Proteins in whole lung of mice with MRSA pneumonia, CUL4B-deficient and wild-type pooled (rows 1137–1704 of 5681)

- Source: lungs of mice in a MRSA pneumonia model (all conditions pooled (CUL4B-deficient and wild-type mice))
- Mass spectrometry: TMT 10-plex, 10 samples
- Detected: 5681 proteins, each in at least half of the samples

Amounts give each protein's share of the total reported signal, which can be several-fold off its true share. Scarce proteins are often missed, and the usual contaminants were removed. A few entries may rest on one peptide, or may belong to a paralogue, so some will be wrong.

- Gpt  220 ppm
- Rnf213  220 ppm
- Fkbp1a  220 ppm
- Acadsb  220 ppm
- H1-4  220 ppm
- Tns3  220 ppm
- Lbr  220 ppm
- Psmd6  220 ppm
- S100a11  220 ppm
- Cpn2  220 ppm
- Dnajc3  220 ppm
- Myo18a  220 ppm
- Eif4h  220 ppm
- Aprt  220 ppm
- Cmtr1  220 ppm
- Bphl  220 ppm
- Ctsz  220 ppm
- Msra  220 ppm
- Apbb1ip  220 ppm
- Fkbp5  220 ppm
- Impdh1  220 ppm
- Plvap  220 ppm
- QNG1  220 ppm
- Hsd17b11  220 ppm
- P4ha1  220 ppm
- Sec23b  220 ppm
- Snrnp70  220 ppm
- Uap1  220 ppm
- Sorbs3  220 ppm
- Mtarc2  220 ppm
- Fnbp1  220 ppm
- Cav1  220 ppm
- Tgfb1i1  220 ppm
- Eif3l  220 ppm
- Asah1  220 ppm
- Dbt  210 ppm
- Gfpt1  210 ppm
- Ppp6r3  210 ppm
- Usp4  210 ppm
- Azgp1  210 ppm
- Gnb1  210 ppm
- Ogt  210 ppm
- Ldb3  210 ppm
- Cops5  210 ppm
- Napg  210 ppm
- Hmgcl  210 ppm
- Picalm  210 ppm
- Lypla2  210 ppm
- S100g  210 ppm
- Ubr4  210 ppm
- Ubap2l  210 ppm
- Scarb2  210 ppm
- Septin4  210 ppm
- Tmsb4x  210 ppm
- Ptk7  210 ppm
- Pon1  210 ppm
- Erlin2  210 ppm
- Letm1  210 ppm
- Gpx3  210 ppm
- Trap1  210 ppm
- Apob  210 ppm
- Pdxk  210 ppm
- Inpp1  210 ppm
- Cdc42bpg  210 ppm
- Nsun2  210 ppm
- Cbx3  210 ppm
- Ifit3  210 ppm
- Bag3  210 ppm
- Psmb3  210 ppm
- Acsl4  210 ppm
- Hdhd2  210 ppm
- Mtap  210 ppm
- Rcc2  210 ppm
- Gltp  210 ppm
- Pcmt1  210 ppm
- Set  210 ppm
- Gstt3  200 ppm
- Thbd  200 ppm
- Csad  200 ppm
- Crkl  200 ppm
- Cryab  200 ppm
- Uchl1  200 ppm
- Lrrc47  200 ppm
- Plek  200 ppm
- Il16  200 ppm
- Srp72  200 ppm
- Sar1a  200 ppm
- Atp6v1h  200 ppm
- S100a4  200 ppm
- Lamp2  200 ppm
- Cops3  200 ppm
- Gm20431  200 ppm
- Reep5  200 ppm
- Hmgn5  200 ppm
- S100a13  200 ppm
- Myo1d  200 ppm
- Ltbp4  200 ppm
- Sec23ip  200 ppm
- Nhlrc2  200 ppm
- Tpd52  200 ppm
- Elob  200 ppm
- Pvalb  200 ppm
- Uqcrc1  200 ppm
- Psmd7  200 ppm
- Hgs  200 ppm
- Hexb  200 ppm
- Rpl31  200 ppm
- Lama4  200 ppm
- Ogfr  200 ppm
- Eif3h  200 ppm
- Kank3  200 ppm
- Fmnl1  200 ppm
- Cox5b  200 ppm
- Srp54  200 ppm
- Cryl1  200 ppm
- Cab39  200 ppm
- Nipsnap2  200 ppm
- Padi4  200 ppm
- Mapk14  200 ppm
- Rps25  190 ppm
- Palld  190 ppm
- Synm  190 ppm
- Tcof1  190 ppm
- Cobll1  190 ppm
- Lifr  190 ppm
- Cse1l  190 ppm
- Akr7a2  190 ppm
- Acss2  190 ppm
- Idi1  190 ppm
- Ckap5  190 ppm
- Hsd17b12  190 ppm
- Isg15  190 ppm
- Aip  190 ppm
- Tcea1  190 ppm
- Ccar1  190 ppm
- Atp6v0d1  190 ppm
- Ptma  190 ppm
- Lipe  190 ppm
- Aacs  190 ppm
- Nqo2  190 ppm
- Sec23a  190 ppm
- Syk  190 ppm
- Sh3glb1  190 ppm
- Galk1  190 ppm
- Sun2  190 ppm
- Trnt1  190 ppm
- Abhd14b  190 ppm
- Ctnnb1  190 ppm
- Chd4  190 ppm
- Rpn2  190 ppm
- Csrp3  190 ppm
- Gga1  190 ppm
- Eif3g  190 ppm
- Cox6b1  190 ppm
- Fbln1  190 ppm
- Rpl32  190 ppm
- Anxa7  190 ppm
- Slc25a11  190 ppm
- Eif4e  190 ppm
- Gmppb  190 ppm
- Slc25a1  190 ppm
- Cryz  190 ppm
- Hook3  190 ppm
- Srsf3  190 ppm
- Nherf2  190 ppm
- Farsa  190 ppm
- Arl8b  190 ppm
- Atg3  190 ppm
- Vps26b  190 ppm
- Mical1  190 ppm
- Psat1  180 ppm
- Gls  180 ppm
- Strn  180 ppm
- Nqo1  180 ppm
- Itga1  180 ppm
- Papss2  180 ppm
- Lman2  180 ppm
- Rida  180 ppm
- C6  180 ppm
- Bag5  180 ppm
- Pepd  180 ppm
- Ifi211  180 ppm
- Nceh1  180 ppm
- Stk24  180 ppm
- Ttll12  180 ppm
- Eif3f  180 ppm
- Mtco2  180 ppm
- Arfip1  180 ppm
- Eif2a  180 ppm
- Bag1  180 ppm
- Mt1  180 ppm
- Arhgap45  180 ppm
- Ctsc  180 ppm
- Czib  180 ppm
- Sf3a3  180 ppm
- Gmpr2  180 ppm
- Rps24  180 ppm
- Snrpa  180 ppm
- Myef2  180 ppm
- Cyc1  180 ppm
- Arpin  180 ppm
- Psmb7  180 ppm
- Sod2  180 ppm
- Rpl18a  180 ppm
- Ufd1  180 ppm
- Sod3  180 ppm
- Rab5b  180 ppm
- Rala  180 ppm
- Arf5  180 ppm
- Hspa12b  180 ppm
- Plcd1  180 ppm
- Kyat3  180 ppm
- Mmp8  180 ppm
- Golgb1  180 ppm
- Nt5c3a  180 ppm
- Mup14  180 ppm
- Ifi35  180 ppm
- Oxr1  180 ppm
- Tmod3  180 ppm
- Rangap1  180 ppm
- Man2c1  180 ppm
- Psmd14  180 ppm
- Maob  180 ppm
- Ube2o  180 ppm
- Ptpa  180 ppm
- Gsk3b  180 ppm
- Atp6v1c1  180 ppm
- Gns  180 ppm
- Rab12  180 ppm
- Eif3m  180 ppm
- Nmi  180 ppm
- Ap1m1  170 ppm
- Cyb5a  170 ppm
- Ppp2r5a  170 ppm
- Rpl28  170 ppm
- Hint1  170 ppm
- Tapbp  170 ppm
- Nt5c2  170 ppm
- Nedd8  170 ppm
- Rps15  170 ppm
- Sec24b  170 ppm
- Ddx6  170 ppm
- Ndrg2  170 ppm
- Grk2  170 ppm
- Prdx4  170 ppm
- Ighg2c  170 ppm
- Sub1  170 ppm
- Usp47  170 ppm
- Ptk2  170 ppm
- Clta  170 ppm
- Vapb  170 ppm
- Rab6a  170 ppm
- Agt  170 ppm
- Gclm  170 ppm
- Bzw1  170 ppm
- Cops6  170 ppm
- Aldh5a1  170 ppm
- Sgta  170 ppm
- Rbm14  170 ppm
- Arhgef7  170 ppm
- Nudt5  170 ppm
- Prpsap2  170 ppm
- Cars1  170 ppm
- Vps4b  170 ppm
- Ethe1  170 ppm
- Hmgb3  170 ppm
- Yes1  170 ppm
- Aldh16a1  170 ppm
- Ate1  170 ppm
- Acad10  170 ppm
- Fis1  170 ppm
- Washc2  170 ppm
- Psmb6  170 ppm
- Fbln5  170 ppm
- Atl3  170 ppm
- Basp1  170 ppm
- Cul1  170 ppm
- Wfdc2  170 ppm
- Ndufs8  170 ppm
- Capza2  170 ppm
- Dpp4  170 ppm
- Map1b  170 ppm
- Tubb1  170 ppm
- Eif1  170 ppm
- Hsdl2  170 ppm
- Myg1  170 ppm
- Get3  170 ppm
- Clint1  170 ppm
- Prrc1  170 ppm
- Cstb  170 ppm
- Plcg1  170 ppm
- Cpt2  170 ppm
- Naga  170 ppm
- Hnrnpul1  170 ppm
- Cd14  170 ppm
- Psmb10  170 ppm
- Mpst  170 ppm
- Vps13c  170 ppm
- Psmd4  170 ppm
- Ppbp  170 ppm
- Rpl36a  170 ppm
- Kctd12  170 ppm
- Lypla1  160 ppm
- Psmb2  160 ppm
- Snrpd3  160 ppm
- Slfn1  160 ppm
- Myo6  160 ppm
- Pfkfb4  160 ppm
- Rpl27a  160 ppm
- Ckmt2  160 ppm
- Il1rap  160 ppm
- Esyt2  160 ppm
- Snrpd2  160 ppm
- Lancl2  160 ppm
- Abi1  160 ppm
- Git2  160 ppm
- Mgst1  160 ppm
- Tbca  160 ppm
- Gnpda2  160 ppm
- Snx3  160 ppm
- Pcyox1  160 ppm
- Fblim1  160 ppm
- Plin2  160 ppm
- Gak  160 ppm
- Stx7  160 ppm
- Tln2  160 ppm
- H4c1  160 ppm
- Rtn4  160 ppm
- Actr10  160 ppm
- Rad23a  160 ppm
- Fkbp2  160 ppm
- Vps26a  160 ppm
- Creld2  160 ppm
- Hpgd  160 ppm
- Uba6  160 ppm
- Naca  160 ppm
- Mettl26  160 ppm
- Slc25a12  160 ppm
- Nck1  160 ppm
- Pmm2  160 ppm
- Ppme1  160 ppm
- Rbm3  160 ppm
- Ptges3  160 ppm
- Arpc1a  160 ppm
- Septin10  160 ppm
- Tmed10  160 ppm
- Arhgap31  160 ppm
- Acap2  160 ppm
- Cisd1  160 ppm
- H2ac25  160 ppm
- Ptgr3  160 ppm
- Kank2  160 ppm
- Cbl  160 ppm
- Lyn  160 ppm
- Ablim1  160 ppm
- Rps10  160 ppm
- Mtrex  160 ppm
- Atxn10  160 ppm
- Nae1  160 ppm
- Ctnnd1  160 ppm
- Asns  160 ppm
- Prpf19  160 ppm
- Ube3a  160 ppm
- Ppp1cb  160 ppm
- Myom2  160 ppm
- Metap2  160 ppm
- Ssr1  160 ppm
- Poglut1  160 ppm
- Ppp2r2a  160 ppm
- Sftpd  160 ppm
- Sec22b  160 ppm
- Alox5  160 ppm
- Otub1  160 ppm
- Txlna  150 ppm
- Sh3kbp1  150 ppm
- Gusb  150 ppm
- Cds2  150 ppm
- Aspscr1  150 ppm
- Snw1  150 ppm
- Gnpda1  150 ppm
- Inpp5b  150 ppm
- Bin1  150 ppm
- Srp68  150 ppm
- Dync1li1  150 ppm
- Rpl15  150 ppm
- Agrn  150 ppm
- Ddx19a  150 ppm
- Mcm6  150 ppm
- Dctn3  150 ppm
- Rps14  150 ppm
- Prkar2b  150 ppm
- Tra2b  150 ppm
- Serpina6  150 ppm
- Hmox1  150 ppm
- Poglut3  150 ppm
- Nisch  150 ppm
- Khdrbs1  150 ppm
- Nfkb1  150 ppm
- Pycard  150 ppm
- Casp8  150 ppm
- Cpne3  150 ppm
- Rbm12  150 ppm
- Uqcrfs1  150 ppm
- Mcm2  150 ppm
- Sart3  150 ppm
- Parvb  150 ppm
- Rab21  150 ppm
- Napa  150 ppm
- Was  150 ppm
- Ifi30  150 ppm
- M6pr  150 ppm
- Tspan8  150 ppm
- Slc25a10  150 ppm
- Gpld1  150 ppm
- Arih1  150 ppm
- Atp2b4  150 ppm
- Ptbp3  150 ppm
- Ctsg  150 ppm
- Tmem43  150 ppm
- Aox1  150 ppm
- Ssbp1  150 ppm
- Fkbp9  150 ppm
- Rps6ka3  150 ppm
- Prxl2a  150 ppm
- Erc1  150 ppm
- Acyp1  150 ppm
- Pkn1  150 ppm
- Gtpbp1  150 ppm
- G3bp1  150 ppm
- Pcnp  150 ppm
- Gnaq  150 ppm
- Tiprl  150 ppm
- Ca4  150 ppm
- Mpi  150 ppm
- Shmt2  150 ppm
- Dnaja1  150 ppm
- Nub1  150 ppm
- Adpgk  150 ppm
- Smarca5  150 ppm
- Sfn  150 ppm
- Osbpl9  150 ppm
- Strn3  150 ppm
- Isyna1  150 ppm
- Rps27  150 ppm
- Rplp1  150 ppm
- Slc3a2  150 ppm
- Stat5b  140 ppm
- Rab1b  140 ppm
- Uchl3  140 ppm
- Ctps2  140 ppm
- Dusp3  140 ppm
- Rexo2  140 ppm
- Magohb  140 ppm
- Sh3gl1  140 ppm
- Slc25a24  140 ppm
- Clybl  140 ppm
- Tfg  140 ppm
- Ube2m  140 ppm
- Calcrl  140 ppm
- Rab5a  140 ppm
- Mybpc1  140 ppm
- Sntb1  140 ppm
- Dhrs4  140 ppm
- Dynlrb1  140 ppm
- Pitpna  140 ppm
- Cdh5  140 ppm
- Arf6  140 ppm
- Fhod1  140 ppm
- Tollip  140 ppm
- Atxn2l  140 ppm
- G3bp2  140 ppm
- Palm  140 ppm
- Bclaf1  140 ppm
- Stx12  140 ppm
- Fubp3  140 ppm
- Rpl26  140 ppm
- Zc2hc1a  140 ppm
- As3mt  140 ppm
- Zmpste24  140 ppm
- Scpep1  140 ppm
- Nutf2  140 ppm
- Pgrmc1  140 ppm
- Rasip1  140 ppm
- Thumpd1  140 ppm
- Alcam  140 ppm
- Mat2b  140 ppm
- Pfdn2  140 ppm
- Stk38  140 ppm
- Dhrs11  140 ppm
- Dlg1  140 ppm
- Nif3l1  140 ppm
- Fcho2  140 ppm
- Iigp1  140 ppm
- Myl12b  140 ppm
- Crot  140 ppm
- Rap1gds1  140 ppm
- Sec13  140 ppm
- Dazap1  140 ppm
- Etf1  140 ppm
- Cc2d1b  140 ppm
- Grpel1  140 ppm
- Samd9l  140 ppm
- Prps1l3  140 ppm
- Sap18  140 ppm
- Llgl2  140 ppm
- Mlec  140 ppm
- Tubb6  140 ppm
- Ces1f  140 ppm
- Hnrnph2  140 ppm
- Vps29  140 ppm
- Ocln  140 ppm
- Uchl5  140 ppm
- Arap1  140 ppm
- Sec24c  140 ppm
- Gsta1  140 ppm
- Psap  140 ppm
- Nras  140 ppm
- Adrm1  140 ppm
- Itga3  140 ppm
- Cd44  140 ppm
- Gripap1  130 ppm
- Appl1  130 ppm
- Pcyt1a  130 ppm
- Stam  130 ppm
- Tgfbi  130 ppm
- Hmgcs2  130 ppm
- Lrpap1  130 ppm
- Fcsk  130 ppm
- Ncald  130 ppm
- Gps1  130 ppm
- Myh8  130 ppm
- Pecam1  130 ppm
- Bub3  130 ppm
- Smap1  130 ppm
- Uba7  130 ppm
- Btf3  130 ppm
- Rheb  130 ppm
- Apoa2  130 ppm
- Hnrnpa0  130 ppm
- Dennd3  130 ppm
- Gdpd1  130 ppm
- Ipo7  130 ppm
- Pafah1b2  130 ppm
- Hmbs  130 ppm
- Gale  130 ppm
- Sms  130 ppm
- Muc5b  130 ppm
- Anp32b  130 ppm
- Hip1r  130 ppm
- Dcn  130 ppm
- Sorbs1  130 ppm
- Tubb4a  130 ppm
- Gk  130 ppm
- Ank3  130 ppm
- Rps23  130 ppm
- B2m  130 ppm
- Ckmt1  130 ppm
- Skap2  130 ppm
- Nup98  130 ppm
- Idh3g  130 ppm
- Golga3  130 ppm
- Ctsl  130 ppm
- Hexa  130 ppm
- Anp32e  130 ppm
- Ndufa7  130 ppm
- Dpp9  130 ppm
- Plekho2  130 ppm
- Parp1  130 ppm